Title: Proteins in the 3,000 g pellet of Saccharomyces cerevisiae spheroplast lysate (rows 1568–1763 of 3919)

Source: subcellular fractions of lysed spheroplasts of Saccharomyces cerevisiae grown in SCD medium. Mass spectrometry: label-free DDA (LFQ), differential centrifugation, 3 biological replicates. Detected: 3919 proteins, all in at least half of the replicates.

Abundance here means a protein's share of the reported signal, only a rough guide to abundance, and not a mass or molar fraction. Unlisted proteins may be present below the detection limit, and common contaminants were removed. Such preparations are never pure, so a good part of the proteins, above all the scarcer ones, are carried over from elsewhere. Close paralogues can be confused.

DPH5 [P32469]: 76 ppm, usual location: cytoplasm; KRR1 [P25586]: 76 ppm, usual location: nucleus and nucleolus; APE4 [P38821]: 76 ppm, usual location: cytoplasm and vacuole; SED5 [Q01590]: 75 ppm, usual location: membrane and Golgi; FOL1 [P53848]: 75 ppm, usual location: mitochondrion; YPP1 [P46951]: 75 ppm, usual location: cytoplasmic granule and cell membrane; SKP1 [P52286]: 75 ppm, usual location: cytoplasm and nucleus; RBL2 [P48606]: 75 ppm, usual location: cytoplasm and cytoskeleton; SAM4 [Q08985]: 75 ppm, usual location: cytoplasm and nucleus; YNR040W [P53736]: 75 ppm; TOP2 [P06786]: 75 ppm, usual location: nucleus; LST8 [P41318]: 75 ppm, usual location: cell membrane and vacuole; TNA1 [P53322]: 75 ppm, usual location: membrane.
YGR026W [P53217]: 75 ppm, usual location: cell membrane; POL30 [P15873]: 75 ppm, usual location: nucleus; MDN1 [Q12019]: 75 ppm, usual location: nucleus and nucleolus; CBF1 [P17106]: 75 ppm, usual location: nucleus and mitochondrion; APN1 [P22936]: 74 ppm, usual location: nucleus; HOM3 [P10869]: 74 ppm; MEH1 [Q02205]: 74 ppm, usual location: vacuole; ISA2 [Q12425]: 74 ppm, usual location: mitochondrion; YLR118C [Q12354]: 74 ppm, usual location: cytoplasm and nucleus; CMS1 [Q07897]: 74 ppm, usual location: nucleus; YDR286C [Q05530]: 74 ppm; TSR1 [Q07381]: 74 ppm, usual location: cytoplasm and nucleus; STE2 [D6VTK4]: 73 ppm, usual location: cell membrane.
CWP1 [P28319]: 73 ppm, usual location: secreted and cell wall; DIM1 [P41819]: 73 ppm, usual location: cytoplasm and nucleus; IMP3 [P32899]: 73 ppm, usual location: nucleus and nucleolus; HRK1 [Q08732]: 73 ppm, usual location: cytoplasm; UTP7 [P40055]: 73 ppm, usual location: nucleus and nucleolus; RNR1 [P21524]: 73 ppm, usual location: cytoplasm; IML1 [P47170]: 73 ppm, usual location: vacuole; PCT1 [P13259]: 73 ppm, usual location: membrane; YPR011C [Q12251]: 73 ppm, usual location: mitochondrion; ADE13 [Q05911]: 73 ppm; ANR2 [P36090]: 73 ppm, usual location: lipid droplet; KTR6 [P54070]: 73 ppm, usual location: membrane; SER3 [P40054]: 73 ppm.
MID2 [P36027]: 73 ppm, usual location: cell membrane; PEP3 [P27801]: 73 ppm, usual location: vacuole; EMA19 [Q12155]: 73 ppm, usual location: endoplasmic reticulum; SCD6 [P45978]: 72 ppm, usual location: cytoplasm and p-body; KRI1 [P42846]: 72 ppm, usual location: nucleus and nucleolus; RPN2 [P32565]: 72 ppm; YNL134C [P53912]: 72 ppm; MTR4 [P47047]: 72 ppm, usual location: nucleus; EAP1 [P36041]: 72 ppm, usual location: cytoplasm; OSH3 [P38713]: 72 ppm, usual location: cytoplasm and endoplasmic reticulum; SWH1 [P35845]: 72 ppm, usual location: Golgi and nucleus; FAA3 [P39002]: 72 ppm, usual location: cell membrane; COQ11 [Q05892]: 72 ppm, usual location: mitochondrion.
OSH2 [Q12451]: 72 ppm, usual location: cell membrane and endoplasmic reticulum; DUS3 [Q06053]: 72 ppm, usual location: cytoplasm and nucleus; XDJ1 [P39102]: 72 ppm, usual location: mitochondrion; MSF1 [P08425]: 71 ppm, usual location: mitochondrion; MLP2 [P40457]: 71 ppm, usual location: nucleus and cytoplasm; RPN3 [P40016]: 71 ppm; ICE2 [P40499]: 71 ppm, usual location: endoplasmic reticulum; RIX1 [P38883]: 71 ppm, usual location: nucleus; BEM2 [P39960]: 71 ppm; SDH4 [P37298]: 71 ppm, usual location: mitochondrion; DNM1 [P54861]: 71 ppm, usual location: mitochondrion; TAF14 [P35189]: 71 ppm, usual location: nucleus; GRX3 [Q03835]: 71 ppm.
NOT5 [Q12514]: 71 ppm, usual location: cytoplasm and nucleus; USA1 [Q03714]: 70 ppm, usual location: endoplasmic reticulum; TY1B-LR3 [P0C2I6]: 70 ppm, usual location: cytoplasm and nucleus; GCN20 [P43535]: 70 ppm; MST1 [P07236]: 70 ppm, usual location: mitochondrion; PUP3 [P25451]: 70 ppm, usual location: cytoplasm and nucleus; IBA57 [P47158]: 70 ppm, usual location: mitochondrion; VID22 [Q05934]: 70 ppm, usual location: cell membrane and nucleus; HTD2 [P38790]: 69 ppm, usual location: mitochondrion; LCL2 [Q08045]: 69 ppm; MPM1 [P40364]: 69 ppm, usual location: mitochondrion; MDY2 [Q12285]: 69 ppm, usual location: cytoplasm and cytosol; PUP1 [P25043]: 69 ppm, usual location: cytoplasm and nucleus.
PEX31 [P53203]: 69 ppm, usual location: peroxisome; NOP6 [Q07623]: 69 ppm, usual location: nucleus and nucleolus; YFR018C [P43599]: 69 ppm; HRD3 [Q05787]: 69 ppm, usual location: endoplasmic reticulum; RSA4 [P25382]: 69 ppm, usual location: nucleus and nucleolus; YNL115C [P53925]: 68 ppm, usual location: vacuole; MYO1 [P08964]: 68 ppm; HXT4 [P32467]: 68 ppm, usual location: cell membrane; VAM3 [Q12241]: 68 ppm, usual location: vacuole; RSA3 [Q05942]: 68 ppm, usual location: nucleus and nucleolus; RPN13 [O13563]: 68 ppm, usual location: cytoplasm and nucleus; GPI10 [P30777]: 68 ppm, usual location: endoplasmic reticulum; DSL1 [P53847]: 68 ppm, usual location: endoplasmic reticulum.
LAM6 [Q08001]: 68 ppm, usual location: endoplasmic reticulum; PXR1 [P53335]: 68 ppm, usual location: nucleus and nucleolus; DBF4 [P32325]: 68 ppm, detected in 2 of 3; RSC3 [Q06639]: 68 ppm, usual location: nucleus; CMC1 [P36064]: 68 ppm, usual location: mitochondrion; AIM25 [P47140]: 68 ppm, usual location: mitochondrion; INP54 [Q08227]: 68 ppm, usual location: endoplasmic reticulum; UTP18 [P40362]: 68 ppm, usual location: nucleus and nucleolus; PEX14 [P53112]: 68 ppm, usual location: peroxisome; CIT2 [P08679]: 68 ppm, usual location: cytoplasm and peroxisome; MSM1 [P22438]: 68 ppm, usual location: mitochondrion; LYS9 [P38999]: 68 ppm; CAP1 [P28495]: 68 ppm, usual location: cytoplasm and cytoskeleton.
IRE1 [P32361]: 67 ppm, usual location: endoplasmic reticulum; SNF7 [P39929]: 67 ppm, usual location: cytoplasm and endosome membrane; PUS7 [Q08647]: 67 ppm, usual location: nucleus and cytoplasm; GRX7 [P38068]: 67 ppm; SLG1 [P54867]: 67 ppm, usual location: cell membrane; DBP9 [Q06218]: 67 ppm, usual location: nucleus and nucleolus; SAS3 [P34218]: 67 ppm, detected in 2 of 3, usual location: nucleus; HST2 [P53686]: 67 ppm, detected in 2 of 3, usual location: cytoplasm and nucleus; SLA1 [P32790]: 67 ppm, usual location: nucleus and cell membrane; RSE1 [Q04693]: 67 ppm, usual location: nucleus; MDL1 [P33310]: 67 ppm, usual location: mitochondrion; HMT1 [P38074]: 66 ppm, usual location: nucleus; CYC8 [P14922]: 66 ppm, usual location: nucleus.
MEP2 [P41948]: 66 ppm, usual location: cell membrane; TRM112 [P53738]: 66 ppm, usual location: cytoplasm and nucleus; ANT1 [Q06497]: 66 ppm, usual location: peroxisome; MET5 [P47169]: 66 ppm, usual location: cytoplasm; LIP1 [Q03579]: 66 ppm, usual location: endoplasmic reticulum; ESF1 [Q06344]: 66 ppm, usual location: nucleus and nucleolus; TMA20 [P89886]: 66 ppm, usual location: cytoplasm; EFM5 [P53200]: 66 ppm, usual location: cytoplasm; RMD8 [P43620]: 65 ppm, usual location: membrane; YPR098C [Q06089]: 65 ppm, usual location: mitochondrion; RRG8 [Q06109]: 65 ppm, usual location: mitochondrion; POL5 [P39985]: 65 ppm, usual location: nucleus and nucleolus; COX11 [P19516]: 65 ppm, usual location: mitochondrion.
YCR016W [P25617]: 65 ppm; ARP4 [P80428]: 65 ppm, usual location: nucleus; HIP1 [P06775]: 65 ppm, usual location: membrane; NAB3 [P38996]: 65 ppm, usual location: nucleus and nucleoplasm; FUN14 [P18411]: 65 ppm, usual location: membrane; GTT3 [P39996]: 65 ppm, usual location: nucleus; PIR1 [Q03178]: 65 ppm, usual location: secreted and cell wall; PIB2 [P53191]: 65 ppm, usual location: vacuole; CCS1 [P40202]: 65 ppm, usual location: cytoplasm and mitochondrion; OMA1 [P36163]: 65 ppm, usual location: mitochondrion; PBP2 [P38151]: 65 ppm, usual location: nucleus; RSC30 [P38781]: 64 ppm, usual location: nucleus; ELO1 [P39540]: 64 ppm, usual location: endoplasmic reticulum.
RPN5 [Q12250]: 64 ppm; RPS9A [O13516]: 64 ppm, usual location: cytoplasm and nucleus; LDB7 [P38210]: 64 ppm, usual location: nucleus; SQT1 [P35184]: 64 ppm; MRPL36 [P36531]: 64 ppm, usual location: mitochondrion; PNO1 [Q99216]: 64 ppm, usual location: cytoplasm and nucleus; MRS4 [P23500]: 64 ppm, usual location: mitochondrion; TPC1 [P53257]: 64 ppm, usual location: mitochondrion; PWP1 [P21304]: 64 ppm; HEM2 [P05373]: 64 ppm; LSO2 [Q3E772]: 64 ppm, usual location: nucleus and cytoplasm; APE1 [P14904]: 64 ppm, usual location: vacuole; MPC1 [P53157]: 64 ppm, usual location: mitochondrion.
GCD10 [P41814]: 64 ppm, usual location: nucleus; ARA1 [P38115]: 63 ppm, usual location: cytoplasm; ASP1 [P38986]: 63 ppm, usual location: cytoplasm; SFT2 [P38166]: 63 ppm, usual location: Golgi; RER2 [P35196]: 63 ppm, usual location: endoplasmic reticulum; SDA1 [P53313]: 63 ppm, usual location: nucleus and nucleolus; MCA1 [Q08601]: 63 ppm, usual location: cytoplasm and nucleus; ELP3 [Q02908]: 63 ppm, usual location: cytoplasm and nucleus; MSN4 [P33749]: 63 ppm, usual location: cytoplasm and nucleus; SEC16 [P48415]: 63 ppm, usual location: endoplasmic reticulum; PMT3 [P47190]: 63 ppm, usual location: endoplasmic reticulum; ACE2 [P21192]: 63 ppm, usual location: nucleus; GCN2 [P15442]: 63 ppm, usual location: cytoplasm.
ARO7 [P32178]: 63 ppm, usual location: cytoplasm; SFB3 [P38810]: 63 ppm, usual location: cytoplasm and Golgi; ASI3 [P53983]: 63 ppm, usual location: nucleus; FYV4 [P38783]: 63 ppm, usual location: mitochondrion; MOB1 [P40484]: 62 ppm, usual location: cytoplasm and nucleus; IZH1 [Q03419]: 62 ppm, usual location: endoplasmic reticulum; FET4 [P40988]: 62 ppm, usual location: membrane; IRR1 [P40541]: 62 ppm, usual location: nucleus and chromosome; HFA1 [P32874]: 62 ppm, usual location: mitochondrion; FLC2 [P39719]: 62 ppm, usual location: endoplasmic reticulum; NOP9 [P47077]: 62 ppm, usual location: nucleus and nucleolus; AIM7 [Q12156]: 62 ppm, detected in 2 of 3, usual location: cytoplasm and nucleus; TPD3 [P31383]: 62 ppm.
PGM1 [P33401]: 62 ppm, usual location: cytoplasm; RFC5 [P38251]: 62 ppm, usual location: nucleus; MDH2 [P22133]: 62 ppm, usual location: cytoplasm; RSC58 [Q07979]: 62 ppm, usual location: nucleus; UBP6 [P43593]: 62 ppm; STE14 [P32584]: 62 ppm, usual location: endoplasmic reticulum; MRPL31 [P14063]: 62 ppm, usual location: mitochondrion; SEC65 [P29478]: 62 ppm, usual location: cytoplasm; YPK9 [Q12697]: 61 ppm, usual location: vacuole; RFC4 [P40339]: 61 ppm, usual location: nucleus; SEC8 [P32855]: 61 ppm, usual location: cytoplasm and cell membrane; TRM3 [Q07527]: 61 ppm, usual location: cytoplasm; SRP14 [P38985]: 61 ppm, usual location: cytoplasm and nucleus.
NBA1 [Q08229]: 61 ppm, usual location: bud neck and cytoplasm.